Effect of PI3K p110δ inhibition on the proteome of mouse P14 cytotoxic T cells restimulated through the T cell receptor

Cytotoxic CD8+ T cells from P14 TCR-transgenic mice were restimulated with gp33-41 peptide for 4 h in the presence of the p110δ-selective PI3K inhibitor IC87114 or vehicle. PI3K p110δ is the main source of PtdIns(3,4,5)P3 in T cells and acts through AKT, FOXO1 and other effectors. The study challenges the common view that PI3K p110δ controls metabolic pathways in T cells, and finds that it acts chiefly on cytokine and chemokine programs. The comparison asks which proteins induced within hours of antigen recognition depend on this kinase.

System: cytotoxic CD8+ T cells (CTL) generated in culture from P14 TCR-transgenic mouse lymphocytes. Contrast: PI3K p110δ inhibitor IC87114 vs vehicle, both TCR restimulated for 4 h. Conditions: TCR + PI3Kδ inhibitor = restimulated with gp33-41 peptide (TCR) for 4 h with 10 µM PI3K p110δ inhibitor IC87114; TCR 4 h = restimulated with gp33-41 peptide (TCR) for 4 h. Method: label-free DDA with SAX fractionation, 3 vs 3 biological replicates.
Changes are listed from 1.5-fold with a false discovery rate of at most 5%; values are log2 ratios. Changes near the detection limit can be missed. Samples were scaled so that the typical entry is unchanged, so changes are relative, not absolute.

Of 6245 proteins tested, none was higher and 1 lower in “TCR + PI3Kδ inhibitor” than in “TCR 4 h”.

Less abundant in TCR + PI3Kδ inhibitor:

| gene | log2 fold change | consistent replicates |
| --- | --- | --- |
| Tnf | -2.6 | 3/3 |

Tumour necrosis factor is lower when p110δ is inhibited.